Autophagy-related protein 22 (ATG22), Saccharomyces cerevisiae

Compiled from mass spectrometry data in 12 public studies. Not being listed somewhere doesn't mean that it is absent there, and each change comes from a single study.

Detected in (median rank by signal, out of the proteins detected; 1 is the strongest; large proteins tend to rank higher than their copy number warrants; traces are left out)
* cultured cells: no. 2400 of 3800 (4 studies, 1300 to 2800)

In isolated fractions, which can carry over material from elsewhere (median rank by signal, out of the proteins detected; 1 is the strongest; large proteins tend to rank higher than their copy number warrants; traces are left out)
* cultured cells, vacuolar membrane: no. 290 of 2600 (1 study)
* cultured cells, vacuoles: no. 470 of 1600 (2 studies, 350 to 580)

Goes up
* nitrogen limitation (C/N 30) vs carbon limitation [Saccharomyces cerevisiae chemostat cultures at dilution rate 0.2 per hour]: 1.5-fold (n=2)
* nitrogen limitation (C/N 50) vs carbon limitation [Saccharomyces cerevisiae chemostat cultures at dilution rate 0.2 per hour]: 1.6-fold (n=2)
* 2 h glycerol at 37°C vs glucose, wild type [Saccharomyces cerevisiae BY4741 cells]: 1.6-fold (n=4)

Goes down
* atg13 pho81 double deletion vs wild type, both under nitrogen starvation [Saccharomyces cerevisiae W303-derived yeast cells]: 2.7-fold (n=3)
* desiccated and rehydrated soluble fraction vs total lysate [clarified lysate of Saccharomyces cerevisiae BY4742 cells from log-phase culture]: quantified only in total lysate (n=3)

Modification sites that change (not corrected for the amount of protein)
* S278 phosphorylation (P25568): rapamycin for 1 h vs untreated, in npr1 deletion cells [Saccharomyces cerevisiae cells grown in synthetic dextrose complete medium]: 1.6-fold higher (n=3)
* S281 phosphorylation (P25568): rapamycin for 1 h vs untreated, in npr1 deletion cells [Saccharomyces cerevisiae cells grown in synthetic dextrose complete medium]: 1.7-fold higher (n=3)
* S517 phosphorylation (P25568): rapamycin for 1 h vs untreated, in npr1 deletion cells [Saccharomyces cerevisiae cells grown in synthetic dextrose complete medium]: 2.3-fold higher (n=3)